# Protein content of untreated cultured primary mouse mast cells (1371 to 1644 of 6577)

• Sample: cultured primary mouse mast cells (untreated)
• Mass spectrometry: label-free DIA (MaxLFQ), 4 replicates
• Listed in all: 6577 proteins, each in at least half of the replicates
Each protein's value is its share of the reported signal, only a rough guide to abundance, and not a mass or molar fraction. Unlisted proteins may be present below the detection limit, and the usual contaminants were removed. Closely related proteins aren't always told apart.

gene	protein name	abundance (ppm)
Aldoc	Fructose-bisphosphate aldolase C	87
Vps35	Vacuolar protein sorting-associated protein 35	87
Mapkapk3	MAP kinase-activated protein kinase 3	86
Klc1	Kinesin light chain 1	86
Ptgr1	Prostaglandin reductase 1	86
Rtcb	RNA-splicing ligase RtcB homolog	86
Taf9b	Transcription initiation factor TFIID subunit 9B	86
Nrdc	Nardilysin	86
Sec16a	Protein transport protein Sec16A	86
Iah1	Isoamyl acetate-hydrolyzing esterase 1 homolog	86
Vcpip1	Deubiquitinating protein VCPIP1	86
Arhgef7	Rho guanine nucleotide exchange factor 7	86
Prrc2a	Protein PRRC2A	86
Spr	Sepiapterin reductase	86
Anxa7	Annexin A7	86
Nenf	Neudesin	85
Ybx3	Y-box-binding protein 3	85
Slc6a6	Sodium- and chloride-dependent taurine transporter	85
Wars1	Tryptophan--tRNA ligase, cytoplasmic	85
Hook3	Protein Hook homolog 3	85
Pabpn1	Polyadenylate-binding protein 2	85
Dnm2	Dynamin-2	85
Pitpna	Phosphatidylinositol transfer protein alpha isoform	85
Ndufab1	Acyl carrier protein, mitochondrial	85
Gpd2	Glycerol-3-phosphate dehydrogenase, mitochondrial	84
Ak3	GTP:AMP phosphotransferase AK3, mitochondrial	84
Lnpk	Endoplasmic reticulum junction formation protein lunapark	84
Sh3pxd2b	SH3 and PX domain-containing protein 2B	84
Abce1	ATP-binding cassette sub-family E member 1	84
QNG1	Queuosine 5'-phosphate N-glycosylase/hydrolase	84
Pex14	Peroxisomal membrane protein PEX14	84
Tubb6	Tubulin beta-6 chain	84
Myg1	MYG1 exonuclease	84
Ndufs4	NADH dehydrogenase [ubiquinone] iron-sulfur protein 4, mitochondrial	84
Fh	Fumarate hydratase, mitochondrial	84
Hsd17b4	Peroxisomal multifunctional enzyme type 2	84
Tbc1d5	TBC1 domain family member 5	84
Tes	Testin	84
Dock8	Dedicator of cytokinesis protein 8	84
Atp5pb	ATP synthase peripheral stalk subunit b, mitochondrial	83
Gnaz	Guanine nucleotide-binding protein G(z) subunit alpha	83
Map2k2	Dual specificity mitogen-activated protein kinase kinase 2	83
Tbc1d8b	TBC1 domain family member 8B	83
Smc1a	Structural maintenance of chromosomes protein 1A	83
Acat2	Acetyl-CoA acetyltransferase, cytosolic	83
Mfap1a/Mfap1b	Microfibrillar-associated protein 1A	83
Gnai3	Guanine nucleotide-binding protein G(i) subunit alpha-3	83
Plcg2	1-phosphatidylinositol 4,5-bisphosphate phosphodiesterase gamma-2	83
Mycbp	c-Myc-binding protein	83
Stx4	Syntaxin-4	83
Prrc2c	Protein PRRC2C	83
Mcrip1	Mapk-regulated corepressor-interacting protein 1	83
Rps6ka3	Ribosomal protein S6 kinase alpha-3	83
Srp68	Signal recognition particle subunit SRP68	83
Kars1	Lysine--tRNA ligase	83
Fis1	Mitochondrial fission 1 protein	83
Ccdc25	Coiled-coil domain-containing protein 25	82
Gba1	Lysosomal acid glucosylceramidase	82
Gatd3	Glutamine amidotransferase-like class 1 domain-containing protein 3, mitochondrial	82
Selenbp1	Methanethiol oxidase	82
Tgfb1	Transforming growth factor beta-1 proprotein	82
Brox	BRO1 domain-containing protein BROX	82
Ythdf1	YTH domain-containing family protein 1	82
Ptpn12	Tyrosine-protein phosphatase non-receptor type 12	82
Gnas	Guanine nucleotide-binding protein G(s) subunit alpha isoforms short	82
Dctn1	Dynactin subunit 1	82
Ndst2	Bifunctional heparan sulfate N-deacetylase/N-sulfotransferase 2	82
Psmb6	Proteasome subunit beta type-6	82
Ap3d1	AP-3 complex subunit delta-1	82
Arpin	Arpin	82
Vma21	Vacuolar ATPase assembly integral membrane protein Vma21	81
Sephs1	Selenide, water dikinase 1	81
Rcc1	Regulator of chromosome condensation	81
Rheb	GTP-binding protein Rheb	81
Ndufs5	NADH dehydrogenase [ubiquinone] iron-sulfur protein 5	81
Sfxn1	Sideroflexin-1	81
Spag9	C-Jun-amino-terminal kinase-interacting protein 4	81
Gng12	Guanine nucleotide-binding protein G(I)/G(S)/G(O) subunit gamma-12	81
Clip1	CAP-Gly domain-containing linker protein 1	81
Mob3a	MOB kinase activator 3A	80
Psmb8	Proteasome subunit beta type-8	80
Tmem106b	Transmembrane protein 106B	80
Vps4a	Vacuolar protein sorting-associated protein 4A	80
Aldh1l1	Cytosolic 10-formyltetrahydrofolate dehydrogenase	80
Ik	Protein Red	80
Ppp1r12c	Protein phosphatase 1 regulatory subunit 12C	80
Itgb7	Integrin beta-7	80
Tufm	Elongation factor Tu, mitochondrial	80
Abi3	ABI gene family member 3	80
Dapp1	Dual adapter for phosphotyrosine and 3-phosphotyrosine and 3-phosphoinositide	80
Tnpo1	Transportin-1	80
Enpp5	Ectonucleotide pyrophosphatase/phosphodiesterase family member 5	80
Kdm5a	Lysine-specific demethylase 5A	79
Ubl5	Ubiquitin-like protein 5	79
Bcl10	B-cell lymphoma/leukemia 10	79
Srp72	Signal recognition particle subunit SRP72	79
Ranbp3	Ran-binding protein 3	79
Clasp1	CLIP-associating protein 1	79
Rela	Transcription factor p65	79
Rabac1	Prenylated Rab acceptor protein 1	79
Snrnp200	U5 small nuclear ribonucleoprotein 200 kDa helicase	79
Rin3	Ras and Rab interactor 3	79
Tspan13	Tetraspanin-13	79
Btf3	Transcription factor BTF3	79
Ppp1r21	Protein phosphatase 1 regulatory subunit 21	79
Srsf10	Serine/arginine-rich splicing factor 10	79
Agps	Alkyldihydroxyacetonephosphate synthase, peroxisomal	79
Osbp	Oxysterol-binding protein 1	79
Ndufb8	NADH dehydrogenase [ubiquinone] 1 beta subcomplex subunit 8, mitochondrial	79
Ipo7	Importin-7	78
Zbtb8os	Protein archease	78
Mcm4	DNA replication licensing factor MCM4	78
Lsm6	U6 snRNA-associated Sm-like protein LSm6	78
Phgdh	D-3-phosphoglycerate dehydrogenase	78
Atp6v1c1	V-type proton ATPase subunit C 1	78
Fhod1	FH1/FH2 domain-containing protein 1	78
Pfdn5	Prefoldin subunit 5	78
Tgoln1	Trans-Golgi network integral membrane protein 1	78
Sel1l	Protein sel-1 homolog 1	78
Dynll1	Dynein light chain 1, cytoplasmic	78
Ndufs1	NADH-ubiquinone oxidoreductase 75 kDa subunit, mitochondrial	78
Tnfaip8l2	Tumor necrosis factor alpha-induced protein 8-like protein 2	78
Isyna1	Inositol-3-phosphate synthase 1	78
Nagk	N-acetyl-D-glucosamine kinase	78
Setdb1	Histone-lysine N-methyltransferase SETDB1	78
Impact	Protein IMPACT	78
Inpp5b	Type II inositol 1,4,5-trisphosphate 5-phosphatase	78
Ufd1	Ubiquitin recognition factor in ER-associated degradation protein 1	78
Eif6	Eukaryotic translation initiation factor 6	78
Ggh	Gamma-glutamyl hydrolase	78
Malt1	Mucosa-associated lymphoid tissue lymphoma translocation protein 1 homolog	78
Rpl27	Large ribosomal subunit protein eL27	78
Ccar2	Cell cycle and apoptosis regulator protein 2	78
Smg9	Nonsense-mediated mRNA decay factor SMG9	77
Myo1f	Unconventional myosin-If	77
Prkcd	Protein kinase C delta type	77
Lyn	Tyrosine-protein kinase Lyn	77
Atr	Serine/threonine-protein kinase ATR	77
Atp6v1d	V-type proton ATPase subunit D	77
Hs1bp3	HCLS1-binding protein 3	77
Sacm1l	Phosphatidylinositol-3-phosphatase SAC1	77
Ddx46	Probable ATP-dependent RNA helicase DDX46	77
Amfr	E3 ubiquitin-protein ligase AMFR	77
Vrk1	Serine/threonine-protein kinase VRK1	77
Pygl	Glycogen phosphorylase, liver form	77
Nop56	Nucleolar protein 56	76
Psmb7	Proteasome subunit beta type-7	76
Tph1	Tryptophan 5-hydroxylase 1	76
Fbl	rRNA 2'-O-methyltransferase fibrillarin	76
Ttc1	Tetratricopeptide repeat protein 1	76
Dnajc9	DnaJ homolog subfamily C member 9	76
Eif3l	Eukaryotic translation initiation factor 3 subunit L	76
Tcof1	Treacle protein	76
Erh	Enhancer of rudimentary homolog	76
Zc3h11a	Zinc finger CCCH domain-containing protein 11A	76
Washc1	WASH complex subunit 1	76
Nras	GTPase NRas	76
Dhcr24	Delta(24)-sterol reductase	76
Dpp7	Dipeptidyl peptidase 2	76
Nbr1	Next to BRCA1 gene 1 protein	76
Lrpap1	Alpha-2-macroglobulin receptor-associated protein	75
Tsc22d4	TSC22 domain family protein 4	75
Fam162a	Protein FAM162A	75
Nup93	Nuclear pore complex protein Nup93	75
Ctnnd1	Catenin delta-1	75
Nomo1	BOS complex subunit NOMO1	75
Ctsf	Cathepsin F	75
Aldh4a1	Delta-1-pyrroline-5-carboxylate dehydrogenase, mitochondrial	75
Nmt1	Glycylpeptide N-tetradecanoyltransferase 1	75
Iqgap2	Ras GTPase-activating-like protein IQGAP2	74
Echs1	Enoyl-CoA hydratase, mitochondrial	74
Irag1	Inositol 1,4,5-triphosphate receptor associated 1	74
Ipo4	Importin-4	74
Edc4	Enhancer of mRNA-decapping protein 4	74
Q8C708	Transmembrane protein C16orf54 homolog	74
Rbm25	RNA-binding protein 25	74
Mavs	Mitochondrial antiviral-signaling protein	74
Gngt2	Guanine nucleotide-binding protein G(I)/G(S)/G(O) subunit gamma-T2	74
Lsm12	Protein LSM12	74
Fam177a1	Protein FAM177A1	74
Rragc	Ras-related GTP-binding protein C	74
Rmdn3	Regulator of microtubule dynamics protein 3	74
Irf2bp2	Interferon regulatory factor 2-binding protein 2	73
Cdkn2a	Cyclin-dependent kinase inhibitor 2A	73
Cmas	N-acylneuraminate cytidylyltransferase	73
Nagpa	N-acetylglucosamine-1-phosphodiester alpha-N-acetylglucosaminidase	73
Fkbp15	FK506-binding protein 15	73
Fgd3	FYVE, RhoGEF and PH domain-containing protein 3	73
Atp8a2	Phospholipid-transporting ATPase IB	73
Syap1	Synapse-associated protein 1	73
Cul1	Cullin-1	73
Atp6v0a1	V-type proton ATPase 116 kDa subunit a 1	73
Wbp11	WW domain-binding protein 11	73
Commd3	COMM domain-containing protein 3	73
Srgn	Serglycin	73
Crlf2	Cytokine receptor-like factor 2	73
Pdcd6	Programmed cell death protein 6	73
Acss2	Acetyl-coenzyme A synthetase, cytoplasmic	73
Arfgap1	ADP-ribosylation factor GTPase-activating protein 1	73
Lemd2	LEM domain-containing protein 2	73
Pip5k1c	Phosphatidylinositol 4-phosphate 5-kinase type-1 gamma	73
Phb2	Prohibitin-2	73
Bola1	BolA-like protein 1	73
Shc1	SHC-transforming protein 1	73
Brms1	Breast cancer metastasis-suppressor 1 homolog	72
Plcl2	Inactive phospholipase C-like protein 2	72
Acot2	Acyl-coenzyme A thioesterase 2, mitochondrial	72
Esd	S-formylglutathione hydrolase	72
Tex264	Testis-expressed protein 264 homolog	72
Xrn2	5'-3' exoribonuclease 2	72
Dgkz	Diacylglycerol kinase zeta	72
Ythdf3	YTH domain-containing family protein 3	72
Stt3b	Dolichyl-diphosphooligosaccharide--protein glycosyltransferase subunit STT3B	72
Nup98	Nuclear pore complex protein Nup98-Nup96	72
Csde1	Cold shock domain-containing protein E1	72
Fkbp4	Peptidyl-prolyl cis-trans isomerase FKBP4	71
Espn	Espin	71
Farsb	Phenylalanine--tRNA ligase beta subunit	71
Rprd1b	Regulation of nuclear pre-mRNA domain-containing protein 1B	71
Tomm22	Mitochondrial import receptor subunit TOM22 homolog	71
Ndufa2	NADH dehydrogenase [ubiquinone] 1 alpha subcomplex subunit 2	71
Mcm5	DNA replication licensing factor MCM5	71
Fam50a	Protein FAM50A	71
Ddx17	Probable ATP-dependent RNA helicase DDX17	71
Git2	ARF GTPase-activating protein GIT2	71
Ccdc47	PAT complex subunit CCDC47	71
Nploc4	Nuclear protein localization protein 4 homolog	71
Cog3	Conserved oligomeric Golgi complex subunit 3	71
Ap3b1	AP-3 complex subunit beta-1	71
Vps37c	Vacuolar protein sorting-associated protein 37C	71
Pgrmc2	Membrane-associated progesterone receptor component 2	71
Apex1	DNA repair nuclease/redox regulator APEX1	70
Brd4	Bromodomain-containing protein 4	70
Nup85	Nuclear pore complex protein Nup85	70
Prkra	Interferon-inducible double-stranded RNA-dependent protein kinase activator A	70
Psmf1	Proteasome inhibitor PI31 subunit	70
Ncf4	Neutrophil cytosol factor 4	70
Uqcrc2	Cytochrome b-c1 complex subunit 2, mitochondrial	70
Dock11	Dedicator of cytokinesis protein 11	70
Myo18a	Unconventional myosin-XVIIIa	70
Lars1	Leucine--tRNA ligase, cytoplasmic	70
Atg2b	Autophagy-related protein 2 homolog B	70
Ehd4	EH domain-containing protein 4	70
Gnai1	Guanine nucleotide-binding protein G(i) subunit alpha-1	70
Hgs	Hepatocyte growth factor-regulated tyrosine kinase substrate	70
Hbs1l	HBS1-like protein	70
Babam1	BRISC and BRCA1-A complex member 1	70
Pcyt2	Ethanolamine-phosphate cytidylyltransferase	70
Hprt1	Hypoxanthine-guanine phosphoribosyltransferase	70
Gart	Trifunctional purine biosynthetic protein adenosine-3	70
Def6	Differentially expressed in FDCP 6	70
Pea15	Astrocytic phosphoprotein PEA-15	70
Pdha1	Pyruvate dehydrogenase E1 component subunit alpha, somatic form, mitochondrial	70
Lrpprc	Leucine-rich PPR motif-containing protein, mitochondrial	70
Dusp3	Dual specificity protein phosphatase 3	70
Myl4	Myosin light chain 4	70
Cux1	Homeobox protein cut-like 1	69
Tmem43	Transmembrane protein 43	69
Ddrgk1	DDRGK domain-containing protein 1	69
Rnf126	E3 ubiquitin-protein ligase RNF126	69
Sptlc1	Serine palmitoyltransferase 1	69
Rabep2	Rab GTPase-binding effector protein 2	69
Golga2	Golgin subfamily A member 2	69
Scamp1	Secretory carrier-associated membrane protein 1	69
Arhgap6	Rho GTPase-activating protein 6	69
Paxip1	PAX-interacting protein 1	69
P2rx7	P2X purinoceptor 7	69
Pecam1	Platelet endothelial cell adhesion molecule	69
Sart1	U4/U6.U5 tri-snRNP-associated protein 1	69
Mrpl47	Large ribosomal subunit protein uL29m	69
Mbd3	Methyl-CpG-binding domain protein 3	69
Ppp3cb	Serine/threonine-protein phosphatase 2B catalytic subunit beta isoform	69
Lrrc25	Leucine-rich repeat-containing protein 25	69
Mcm7	DNA replication licensing factor MCM7	69